# Glutamate dehydrogenase 1, mitochondrial (Glud1), Mus musculus (entries 1 to 213 of 639)

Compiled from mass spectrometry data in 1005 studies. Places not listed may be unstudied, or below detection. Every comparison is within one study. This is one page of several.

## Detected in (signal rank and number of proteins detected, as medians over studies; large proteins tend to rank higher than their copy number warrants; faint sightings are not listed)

reprogrammed hepatocytes	#5 of 3800 (1 study)
cortical GFP-negative cells	#14 of 3900 (2 studies, 3 to 26)
hepatocytes	#16 of 3600 (6 studies, 7 to 260)
midbrain	#25 of 5100 (1 study)
liver	#26 of 4300 (100 studies, middle half 14 to 46)
fetal liver HSPCs	#25 of 3800 (1 study)
kidney (Mus musculus with Mouse kidney parvovirus)	#22 of 2100 (1 study)
peritoneal mast cells	#35 of 4700 (1 study)
dorsal root ganglion macrophages	#23 of 1900 (1 study)
cortical cultures	#35 of 4200 (1 study)
cortical cultures (Mus musculus with Human alphaherpesvirus 1)	#37 of 4100 (1 study)
olfactory bulb	#40 of 3600 (3 studies, 19 to 180)
suprachiasmatic nucleus	#26 of 1500 (1 study)
liver-recruited macrophages	#51 of 4600 (1 study)
kidney cortex	#32 of 1700 (2 studies, 28 to 35)
spinal cord	#44 of 3300 (6 studies, 32 to 95)
cerebral microvessels	#37 of 2300 (1 study)
astrocytes	#68 of 6800 (2 studies, 5 to 130)
lymph node fibroblastic reticular cells	#44 of 2800 (1 study)
primary hepatocytes	#60 of 4900 (2 studies, 22 to 98)
kidney	#58 of 4600 (29 studies, middle half 39 to 110)
ventral tegmental area	#54 of 3200 (1 study)
thalamus	#70 of 5200 (2 studies, 68 to 73)
glomeruli	#100 of 9700 (1 study)
hippocampal slice culture	#43 of 1800 (1 study)
glomerular endothelial cells	#65 of 4000 (1 study)
spinal cord stem cell cultures	#73 of 4900 (1 study)
alveolar macrophages	#66 of 4000 (1 study)
bone marrow-derived dendritic cells (Mus musculus with Murine coronavirus)	#55 of 2600 (1 study)
type II pneumocytes	#44 of 1600 (1 study)
colon epithelium (Mus musculus with Citrobacter rodentium)	#88 of 6300 (1 study)
peritoneal exudate cells	#77 of 4700 (1 study)
cortico-hippocampal neurons	#69 of 3800 (1 study)
cortical astrocytes	#70 of 3900 (2 studies, 46 to 95)
brain endothelial cells	#65 of 3100 (7 studies, 11 to 170)
liver endothelial cells	#75 of 4100 (1 study)
prefrontal cortex	#91 of 5600 (4 studies, 56 to 150)
kidney tubules	#96 of 6100 (2 studies, 80 to 110)
hypothalamus	#78 of 3900 (9 studies, middle half 49 to 100)
E0771 cells	#99 of 6000 (1 study)
forebrain	#90 of 4700 (2 studies, 69 to 110)
kidney glomerulus	#130 of 8800 (1 study)
liver sinusoidal endothelial cells	#110 of 6500 (1 study)
splenic red pulp macrophages	#110 of 6400 (1 study)
small intestine epithelium	#95 of 4200 (2 studies, 60 to 130)
cerebral cortex	#98 of 4400 (16 studies, middle half 58 to 150)
hepatoma cells	#140 of 8600 (1 study)
medial forebrain bundle	#58 of 1500 (1 study)
corpus callosum	#110 of 5100 (2 studies, 89 to 130)
medial prefrontal cortex	#78 of 2400 (1 study)
pulmonary artery smooth muscle cells	#75 of 2200 (1 study)
brain	#100 of 4300 (47 studies, middle half 78 to 170)
preosteoclasts	#120 of 5600 (1 study)
ventral mesencephalon	#62 of 1500 (1 study)
peritoneal macrophages	#140 of 6800 (1 study)
GT1-7 cells	#100 of 3700 (1 study)
microglia	#130 of 5600 (10 studies, middle half 110 to 240)
brainstem	#97 of 3300 (1 study)
cardiac endothelial cells	#79 of 2100 (1 study)
hippocampus	#110 of 4100 (49 studies, middle half 74 to 160)
hippocampal graft (Homo sapiens with Mus musculus)	#150 of 7600 (1 study)
hippocampal neurons	#150 of 7300 (2 studies, 89 to 210)
podocytes	#130 of 5500 (2 studies, 100 to 160)
motor cortex	#80 of 2100 (1 study)
Th17 cells	#120 of 4600 (2 studies, 40 to 200)
mesangial cells	#110 of 3500 (1 study)
striatum	#120 of 4700 (11 studies, middle half 86 to 170)
KPK cells	#110 of 3700 (1 study)
bone marrow inflammatory monocytes	#160 of 6700 (1 study)
circle of Willis	#120 of 4000 (1 study)
glomerulus	#120 of 4200 (5 studies, 74 to 270)
nucleus accumbens	#79 of 1700 (4 studies, 55 to 130)
Y1 cells	#110 of 3400 (1 study)
mixed forebrain culture	#120 of 3300 (1 study)
iKras PDAC cells	#150 of 5100 (1 study)
cerebellum	#120 of 3500 (12 studies, middle half 83 to 170)
osteoclasts	#120 of 3400 (1 study)
kidney medullary cells	#140 of 4200 (1 study)
Hoxb8-FL cells	#110 of 2600 (1 study)
mast cells	#180 of 6600 (1 study)
induced regulatory T cells	#130 of 3800 (1 study)
Purkinje cells	#110 of 2600 (1 study)
cortex	#110 of 2500 (5 studies, 72 to 160)
macrophages	#160 of 5500 (2 studies, 110 to 220)
frontal cortex	#140 of 4200 (3 studies, 91 to 230)
blood basophils	#140 of 3700 (1 study)
bone marrow-derived dendritic cells	#120 of 2900 (2 studies, 49 to 190)
lung fibroblasts	#190 of 7100 (1 study)
naive CD8+ T cells	#160 of 4700 (2 studies, 100 to 210)
bone marrow monocytes	#150 of 4100 (1 study)
colon epithelial cells	#160 of 4700 (5 studies, 78 to 550)
ear dermis	#100 of 2000 (1 study)
pancreatic islets	#170 of 5500 (7 studies, 61 to 300)
gonadal white adipocytes	#200 of 7600 (1 study)
back skin dermis	#100 of 1900 (1 study)
large intestine	#200 of 7300 (1 study)
abscess interface (Mus musculus with Staphylococcus aureus)	#110 of 2200 (1 study)
alveolar type 2 cells	#140 of 3700 (1 study)
AML12 cells	#150 of 4100 (3 studies, 56 to 350)
spleen B cells	#180 of 5900 (2 studies, 130 to 240)
dentate gyrus	#150 of 3800 (2 studies, 69 to 240)
thoracic aorta	#160 of 4400 (2 studies, 110 to 220)
pericytes	#180 of 5000 (1 study)
fibroblasts	#200 of 6400 (2 studies, 80 to 320)
paw skin	#220 of 6900 (2 studies, 200 to 240)
lung endothelial cells	#81 of 900 (1 study)
spleen T cells	#160 of 3300 (1 study)
intestinal juice	#52 of 360 (1 study)
spinal cord macrophages	#250 of 8400 (1 study)
γδT17 cells	#210 of 6100 (1 study)
brown adipose tissue	#170 of 3800 (12 studies, middle half 140 to 270)
proximal colon	#210 of 5900 (1 study)
lineage-negative bone marrow cells	#170 of 4000 (1 study)
colon crypt stem cells	#110 of 1600 (1 study)
dorsal root ganglion	#250 of 7900 (3 studies, 110 to 260)
gonadal adipose tissue	#220 of 6400 (1 study)
pancreatic cancer organoids	#200 of 5100 (1 study)
caudate putamen	#110 of 1500 (1 study)
skin fibroblasts	#210 of 5400 (1 study)
colon absorptive progenitor cells	#120 of 1600 (1 study)
epididymal white adipose tissue	#200 of 4800 (5 studies, 86 to 370)
natural killer cells	#200 of 4600 (2 studies, 100 to 290)
tenocytes	#230 of 6200 (1 study)
mIMCD-3 cells	#220 of 5100 (2 studies, 150 to 280)
inhibitory forebrain neurons	#190 of 3800 (1 study)
N9 microglia	#240 of 6300 (1 study)
spleen	#240 of 6300 (12 studies, middle half 180 to 370)
bone marrow-derived macrophages	#180 of 3600 (13 studies, middle half 140 to 250)
subcutaneous white adipose tissue	#240 of 6100 (3 studies, 210 to 390)
MutuDC cells	#250 of 6400 (1 study)
B cells	#250 of 6000 (3 studies, 180 to 400)
jejunum	#220 of 4500 (4 studies, 150 to 300)
activated CD4+ T cells	#220 of 4600 (2 studies, 200 to 230)
aorta	#170 of 2800 (6 studies, 140 to 340)
Hoxb8-derived macrophages	#230 of 5100 (2 studies, 230 to 240)
LLC cells	#240 of 5500 (1 study)
gastruloids	#230 of 5000 (1 study)
trachea	#120 of 1300 (1 study)
cecum	#210 of 4200 (1 study)
forebrain excitatory neurons	#220 of 4700 (1 study)
tendon	#160 of 2300 (3 studies, 42 to 290)
distal colon	#260 of 6000 (1 study)
small intestine	#240 of 5200 (3 studies, 120 to 250)
CD4+ T cells	#260 of 6100 (9 studies, middle half 220 to 460)
dentate gyrus granule cell layer	#200 of 3700 (1 study)
muscle satellite cells	#170 of 2700 (1 study)
sublingual gland	#210 of 3900 (1 study)
kidney abscess (Mus musculus with Staphylococcus aureus)	#150 of 2100 (1 study)
KP-1 cells	#200 of 3600 (1 study)
lung	#240 of 5000 (21 studies, middle half 180 to 330)
bEnd.3 cells	#250 of 5300 (2 studies, 130 to 370)
adipose tissue	#280 of 6500 (1 study)
MH22a cells	#270 of 6300 (1 study)
cultured microglia	#290 of 7000 (1 study)
colon	#200 of 3400 (11 studies, middle half 190 to 360)
colon (Mus musculus with Citrobacter rodentium)	#240 of 4700 (1 study)
flexor digitorum brevis muscle	#140 of 1700 (1 study)
colon enterocytes	#140 of 1500 (1 study)
diaphragm	#280 of 6100 (1 study)
neural retina	#290 of 6200 (2 studies, 180 to 390)
LM3 cells	#280 of 5800 (1 study)
RAW264.7 cells (Mus musculus with Streptococcus suis)	#190 of 2800 (1 study)
naive CD4+ T cells	#220 of 3500 (4 studies, 79 to 280)
NIH-3T3 cells	#240 of 4300 (9 studies, middle half 220 to 320)
hepatocellular carcinoma tumor	#120 of 1100 (1 study)
intestinal epithelial cells	#310 of 7300 (1 study)
left ventricle	#250 of 4600 (7 studies, 110 to 830)
activated splenocytes	#260 of 5000 (1 study)
CT26 cells	#170 of 2100 (1 study)
J774A.1 cells	#210 of 3200 (2 studies, 160 to 260)
immortalized macrophages	#220 of 3400 (2 studies, 150 to 290)
superior mesenteric artery	#190 of 2400 (1 study)
skeletal muscle endothelial cells	#110 of 810 (1 study)
spinal cord neural stem cells	#280 of 5400 (1 study)
intestinal organoids	#260 of 4600 (3 studies, 240 to 300)
calvarial osteoblasts	#270 of 4800 (1 study)
hippocampal CA pyramidal cell layer	#240 of 3800 (1 study)
lymph node T cells	#320 of 7000 (1 study)
C2C12 cells	#300 of 6100 (2 studies, 270 to 330)
RAW264.7 cells	#270 of 4900 (5 studies, 81 to 600)
activated B cells	#340 of 7800 (2 studies, 260 to 430)
periodontal ligament	#88 of 500 (1 study)
left atrium	#290 of 5300 (2 studies, 220 to 350)
blood progenitor cells	#360 of 8300 (1 study)
somatosensory cortex	#63 of 250 (1 study)
immortalized bone marrow-derived macrophages	#260 of 4400 (5 studies, 200 to 510)
pancreas	#280 of 4800 (4 studies, 52 to 320)
intestine	#310 of 6000 (4 studies, 190 to 1200)
right ventricle	#280 of 4800 (4 studies, 260 to 900)
right atrium	#300 of 5500 (2 studies, 230 to 370)
submandibular gland	#250 of 3900 (1 study)
IMG microglial cells	#360 of 7700 (2 studies, 350 to 370)
bone marrow-derived macrophages (Mus musculus with Mycobacterium avium)	#190 of 2100 (1 study)
sciatic nerve	#310 of 5500 (6 studies, 260 to 2000)
hematopoietic progenitor cells	#340 of 6600 (1 study)
heart infarct border zone	#230 of 2900 (1 study)
gastric epithelial cells	#280 of 4400 (1 study)
cortical neurons (Mus musculus with West Nile virus)	#300 of 4800 (1 study)
MIN6 cells	#330 of 5600 (2 studies, 150 to 510)
embryonic fibroblasts	#300 of 4800 (26 studies, middle half 250 to 390)
ovary	#370 of 6900 (2 studies, 250 to 480)
splenic CD4+ T cells	#180 of 1700 (1 study)
gonadal white adipose tissue	#150 of 1000 (1 study)
primary myoblasts	#320 of 5000 (2 studies, 150 to 490)
stomach	#400 of 7700 (3 studies, 240 to 410)
colon secretory progenitor cells	#150 of 1100 (1 study)
embryonic stem cells	#320 of 4900 (26 studies, middle half 240 to 370)
T-cell blasts	#290 of 4100 (1 study)
marginal zone B cells	#320 of 4900 (1 study)
splenic marginal zone B cells	#320 of 4900 (1 study)
colon tuft cells	#130 of 830 (1 study)
C2C12 myotubes	#290 of 3700 (4 studies, 170 to 440)
CD8+ T cells	#380 of 6500 (15 studies, middle half 330 to 460)